# Proteins of microdissected adipose tissue next to feline fibrosarcoma [1-177 of 354]

Fat lying next to fibrosarcomas in domestic cats was cut out by laser-capture microdissection from archival formalin-fixed, paraffin-embedded surgical specimens and analysed by label-free data-independent LC-MS/MS. The samples are unaffected tissue collected from around the tumour to serve as a normal reference. All of the cats had been vaccinated, so some tumours may be injection-site sarcomas. Adipose tissue is mostly stored lipid and gives far fewer protein identifications than the other tissues.

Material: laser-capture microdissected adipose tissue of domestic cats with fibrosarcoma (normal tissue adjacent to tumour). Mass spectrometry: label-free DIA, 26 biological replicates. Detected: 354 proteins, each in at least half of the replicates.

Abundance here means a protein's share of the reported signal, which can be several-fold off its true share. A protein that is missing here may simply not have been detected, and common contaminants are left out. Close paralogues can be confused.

- FABP4 – Fatty acid binding protein 4 [M3WSU7]	6.9%
- AOC3 – Amine oxidase [A0A337SWK3]	4%
- M3X4T8 – Ig-like domain-containing protein	2.9%
- HBA – Hemoglobin subunit alpha [P07405]	2.7%
- PLIN1 – Perilipin [A0A337SFV4]	2.6%
- AKR1B1 – Aldo-keto reductase family 1 member B [M3WHU0]	2%
- HBB – Hemoglobin subunit beta-A/B [P07412]	1.9%
- LIPE – Hormone-sensitive lipase [M3WTC3]	1.8%
- CAVIN1 – Caveolae associated protein 1 [M3X6G1]	1.8%
- APOA1 – Apolipoprotein A1 [M3WPG6]	1.4%
- BCAM – Basal cell adhesion molecule (Lutheran blood group) [M3W2U8]	1.4%
- CES5A – Carboxylic ester hydrolase [M3WKH4]	1.2%
- FASN – Fatty acid synthase [M3WFK0]	1.2%
- M3WP64 – Peptidase S1 domain-containing protein	1.1%
- ADIPOQ – Adiponectin, C1Q and collagen domain containing [M3WJN6]	1%
- ANXA2 – Annexin [A0A337SCD2]	0.98%
- TUBB4A – Tubulin beta chain [A0A5F5Y267]	0.94%
- CAV1 – Caveolin-1 [A0M8S7]	0.9%
- COL4A2 – Collagen type IV alpha 2 chain [A0A5F5XGS9]	0.86%
- H2AC2 – Histone H2A [M3XGB0]	0.84%
- TUBB – Tubulin beta chain [M3X7Z9]	0.84%
- EHD2 – EH domain containing 2 [A0A2I2U501]	0.8%
- A1BG – Alpha-1-B glycoprotein [A0A5F5XCT0]	0.8%
- GPD1 – Glycerol-3-phosphate dehydrogenase [M3WBH7]	0.69%
- IGF2R – Insulin like growth factor 2 receptor [M3VZ93]	0.65%
- ACSL1 – Long-chain-fatty-acid--CoA ligase [A0A2I2UPX1]	0.64%
- A0A2I2USM8 – Ig-like domain-containing protein	0.63%
- A0A337SVD2 – EF-hand domain-containing protein	0.63%
- VIM – Vimentin [A0A2I2U8W9]	0.59%
- PRDX3 – Peroxiredoxin 3 [A0A5F5XXB7]	0.59%
- APMAP – Adipocyte plasma membrane-associated protein [M3X681]	0.58%
- S100A10 – Protein S100-A10 [M3WD86]	0.58%
- LAMC1 – Laminin subunit gamma 1 [M3WXS7]	0.57%
- LOC101098453 – GNAS complex locus [A0A5F5XH68]	0.57%
- DPT – Dermatopontin [M3XE34]	0.57%
- PDCD4 – Programmed cell death protein 4 [M3WFY9]	0.56%
- A0A5F5XYI0 – Ig-like domain-containing protein	0.53%
- M3W8Q7 – glutamate dehydrogenase	0.53%
- ALB – Albumin [A0A2I2U7Y0]	0.53%
- NID1 – Nidogen 1 [M3WED3]	0.53%
- LAMA4 – Laminin subunit alpha 4 [A0A5F5XIU1]	0.5%
- CKB – creatine kinase [M3W8P6]	0.49%
- A0A5F5XZ27 – Ig-like domain-containing protein	0.45%
- CAT – Catalase [A0A5F5XU85]	0.45%
- MYO1C – Myosin IC [A0A5F5XWB6]	0.43%
- NAGK – N-acetyl-D-glucosamine kinase [M3WZW7]	0.42%
- LOC101094108 – Nicotinamide N-methyltransferase [A0A2I2U006]	0.41%
- LUM – Lumican [A0A2I2U619]	0.4%
- TUBA1C – Tubulin alpha chain [M3WFX6]	0.39%
- PRXL2A – Peroxiredoxin like 2A [A0A5F5Y4T8]	0.38%
- ADIRF – Adiposis regulatory factor [M3W8Q3]	0.38%
- YWHAE – Tyrosine 3-monooxygenase/tryptophan 5-monooxygenase activation protein epsilon [A0A337SCS9]	0.37%
- CA3 – Carbonic anhydrase [M3WS40]	0.37%
- OGN – Osteoglycin [M3VVG9]	0.37%
- ALDH9A1 – Aldehyde dehydrogenase 9 family member A1 [M3W1Z4]	0.36%
- TNNC2 – Troponin C2, fast skeletal type [M3VXG7]	0.36%
- CYP2B6 – Cytochrome P450 family 2 subfamily B member 6 [A0A2I2UW69]	0.36%
- A0A2I2UPH5 – Superoxide dismutase	0.35%
- A0A337SA21 – Ig-like domain-containing protein	0.32%
- PRELP – Proline and arginine rich end leucine rich repeat protein [M3WQY0]	0.31%
- COL15A1 – Collagen type XV alpha 1 chain [M3WGK0]	0.3%
- COL3A1 – Collagen type III alpha 1 chain [M3WL90]	0.3%
- ANXA5 – Annexin [A0A5F5Y7J8]	0.3%
- FABP5 – Fatty acid binding protein 5 [A0A5F5XIT1]	0.3%
- CDS2 – Phosphatidate cytidylyltransferase [M3X250]	0.29%
- ALAD – Delta-aminolevulinic acid dehydratase [A0A5F5Y228]	0.29%
- ATP5F1B – ATP synthase subunit beta [M3WG78]	0.29%
- ANXA1 – Annexin [A0A5F5Y3Q2]	0.29%
- FMO1 – Dimethylaniline monooxygenase [M3W9L4]	0.28%
- ICMT – Protein-S-isoprenylcysteine O-methyltransferase [M3WPS8]	0.28%
- ASH2L – ASH2 like, histone lysine methyltransferase complex subunit [A0A2I2UHS5]	0.28%
- COL5A3 – Collagen type V alpha 3 chain [A0A5F5XGI4]	0.28%
- VAT1 – Vesicle amine transport 1 [M3WIA9]	0.28%
- PRDX1 – Peroxiredoxin-1 [A0A2I2UZE5]	0.27%
- GNG12 – Guanine nucleotide-binding protein subunit gamma [A0A2I2UXE2]	0.27%
- ASPH – Aspartate beta-hydroxylase [A0A2I2U3C8]	0.27%
- EIF3J – Eukaryotic translation initiation factor 3 subunit J [A0A337SFB5]	0.26%
- CARHSP1 – Calcium regulated heat stable protein 1 [A0A5F5XSG0]	0.26%
- ACTG1 – Actin gamma 1 [M3W6I2]	0.26%
- RAB11B – RAB11B, member RAS onco family [M3WM66]	0.26%
- EML2 – EMAP like 2 [A0A2I2V4S9]	0.25%
- SORBS1 – Sorbin and SH3 domain containing 1 [A0A5F5XDV6]	0.25%
- LDHB – L-lactate dehydrogenase [A0A2I2U9C6]	0.25%
- HSPB1 – Heat shock protein beta-1 [M3WWP2]	0.25%
- A0A5F5XZV0 – Complement C3	0.25%
- A0A337RXE8 – Heat shock protein family A (Hsp70) member 1B	0.24%
- STOM – Stomatin [M3XCB8]	0.24%
- CYB5R3 – NADH-cytochrome b5 reductase [A0A337RZ16]	0.24%
- HADHB – Hydroxyacyl-CoA dehydrogenase trifunctional multienzyme complex subunit beta [M3WLM4]	0.23%
- CRYAB – Alpha-crystallin A chain [M3WT79]	0.23%
- A0A337S7W6 – Ig-like domain-containing protein	0.23%
- RAB11FIP5 – RAB11 family interacting protein 5 [A0A337S2P7]	0.23%
- CHD4 – DNA helicase [M3W6N4]	0.23%
- SERPINA1 – Serpin family A member 1 [A0A5F5XW04]	0.23%
- LAMB1 – Laminin subunit beta 1 [M3W292]	0.22%
- ACAA2 – Acetyl-CoA acyltransferase 2 [A0A337SK35]	0.22%
- COL1A1 – Collagen type I alpha 1 chain [M3W2F5]	0.22%
- ITGB1 – Integrin beta [A0A2I2UHV6]	0.21%
- PTGR1 – Prostaglandin reductase 1 [A0A2I2V040]	0.21%
- SELENBP1 – Methanethiol oxidase [M3VXE7]	0.21%
- A0A2I2UE49 – Ubiquitin-like domain-containing protein	0.21%
- LGALS3 – Galectin [A0A337S4Q5]	0.21%
- TTR – Transthyretin [M3WEV9]	0.2%
- AHCYL2 – Adenosylhomocysteinase like 2 [A0A5F5XNA6]	0.2%
- PEBP1 – Phosphatidylethanolamine binding protein 1 [A0A2I2ULZ1]	0.2%
- COL4A1 – Collagen type IV alpha 1 chain [M3WLC2]	0.2%
- TMEM109 – Transmembrane protein 109 [M3XFK8]	0.19%
- A0A5F5XP19 – Ig-like domain-containing protein	0.19%
- TMEM43 – Transmembrane protein 43 [M3VXF0]	0.19%
- LAMB2 – Laminin subunit beta 2 [M3WC88]	0.19%
- BLVRB – Biliverdin reductase B [A0A5F5XZZ9]	0.19%
- FHL1 – Four and a half LIM domains 1 [M3XCC0]	0.19%
- A0A337SA19 – Ig-like domain-containing protein	0.18%
- ESYT1 – Extended synaptotagmin 1 [M3WLH6]	0.18%
- CAVIN3 – Caveolae associated protein 3 [A0A2I2UU04]	0.18%
- EPHX1 – Epoxide hydrolase 1 [A0A2I2UMU7]	0.18%
- ACO1 – Aconitase 1 [M3VWD8]	0.17%
- ALDH6A1 – Aldehyde dehydrogenase 6 family member A1 [M3W5H1]	0.17%
- TKT – Transketolase [M3X757]	0.17%
- RAC1 – Rac family small GTPase 1 [A0A5F5Y0D7]	0.17%
- HSPG2 – Heparan sulfate proteoglycan 2 [A0A5F5Y6R8]	0.17%
- COL6A2 – Collagen type VI alpha 2 chain [A0A2I2U2C4]	0.16%
- PDIA6 – Protein disulfide-isomerase A6 [M3WB33]	0.16%
- RRAS – RAS related [M3X277]	0.16%
- ANXA11 – Annexin [A0A5F5XPA1]	0.16%
- LOC101094897 – Sushi domain-containing protein [A0A5F5Y442]	0.16%
- APOA4 – Apolipoprotein A-IV [M3W955]	0.16%
- COL6A3 – Collagen type VI alpha 3 chain [M3WHG4]	0.16%
- RPL27A – 60S ribosomal protein L27a [M3W9J7]	0.16%
- PSMD9 – 26S proteasome non-ATPase regulatory subunit 9 [M3WQW2]	0.15%
- SORD – Sorbitol dehydrogenase [A0A2I2V1M2]	0.15%
- GNB2 – G protein subunit beta 2 [M3X5T9]	0.15%
- NID2 – Nidogen 2 [A0A337SMW2]	0.15%
- RPS9 – 40S ribosomal protein S9 [M3WJZ7]	0.15%
- F13A1 – Coagulation factor XIII A chain [A0A2I2U5J7]	0.15%
- TF – Transferrin [A0A5F5Y061]	0.15%
- ITIH4 – Inter-alpha-trypsin inhibitor heavy chain 4 [A0A5F5Y7V2]	0.15%
- PDIA3 – Protein disulfide-isomerase [M3W668]	0.15%
- H4C4 – Histone H4 [M3WSM7]	0.15%
- A0A337SDR6 – Protein S100-A11	0.14%
- ATP5F1A – ATP synthase subunit alpha [M3WZB0]	0.14%
- DCN – Decorin [M3X0W2]	0.14%
- GSN – Gelsolin [A0A5F5XIG6]	0.14%
- CPNE3 – Copine 3 [M3X7N3]	0.14%
- VCL – Vinculin [M3XCV3]	0.14%
- RPS28 – 40S ribosomal protein S28 [M3X2Q9]	0.14%
- APBB1 – Amyloid beta protein binding family B member 1 [A0A5F5XYF4]	0.13%
- A0A5F5XM97 – Anaphylatoxin-like domain-containing protein	0.13%
- COL6A1 – Collagen type VI alpha 1 chain [M3WLD9]	0.13%
- H2BC17 – Histone H2B [A0A2I2USF3]	0.13%
- EIF3A – Eukaryotic translation initiation factor 3 subunit A [M3WDN7]	0.13%
- A0A2I2UBL3 – Rho GDP dissociation inhibitor alpha	0.13%
- RPL13 – Ribosomal protein L13 [A0A5F5Y728]	0.13%
- HP – Haptoglobin [A0A5F5XGD0]	0.13%
- TUBA4A – Tubulin alpha chain [A0A2I2UZ20]	0.13%
- STK10 – non-specific serine/threonine protein kinase [M3VUR5]	0.13%
- SF3B1 – Splicing factor 3b subunit 1 [A0A2I2UZX4]	0.13%
- HADH – Hydroxyacyl-CoA dehydrogenase [A0A5F5Y5E7]	0.13%
- COL1A2 – Collagen type I alpha 2 chain [M3WVN3]	0.13%
- SLC25A4 – ADP/ATP translocase [A0A2I2URL1]	0.13%
- EHD3 – EH domain containing 3 [M3X2J9]	0.12%
- TUBB6 – Tubulin beta chain [A0A2I2UAT5]	0.12%
- HADHA – enoyl-CoA hydratase [M3WLM2]	0.12%
- GBE1 – 1,4-alpha-glucan-branching enzyme [Q6T308]	0.12%
- MAGED2 – MAGE family member D2 [M3WTM2]	0.12%
- SPTAN1 – Spectrin alpha, non-erythrocytic 1 [A0A2I2UB74]	0.12%
- A0A5F5XI37 – Lipocalin/cytosolic fatty-acid binding domain-containing protein	0.12%
- SPTBN1 – Spectrin beta chain [A0A2I2UGD2]	0.12%
- DDAH2 – dimethylargininase [M3XC02]	0.12%
- LMNA – Lamin A/C [M3WFR2]	0.12%
- DHRS7 – Dehydrogenase/reductase 7 [M3WDG4]	0.12%
- PC – pyruvate carboxylase [A0A2I2UW96]	0.12%
- COL2A1 – Collagen type II alpha 1 chain [M3WJW6]	0.12%
- PEPD – Peptidase D [M3W8R0]	0.12%
- PDCD11 – Programmed cell death 11 [M3VYF0]	0.12%
- GLO1 – Lactoylglutathione lyase [M3X4B1]	0.11%
- MDH2 – Malate dehydrogenase, mitochondrial [K0J107]	0.11%

Proteins of lipid storage and release lead the list, including FABP4, perilipin (PLIN1), hormone-sensitive lipase (LIPE), adiponectin and GPD1, together with the caveolae proteins CAV1 and CAVIN1 and the adipocyte surface amine oxidase AOC3. Haemoglobin, albumin, apolipoprotein A1 and immunoglobulin domains reflect blood and plasma held in the tissue. Basement-membrane components (collagen IV, laminins, nidogens) surround each fat cell.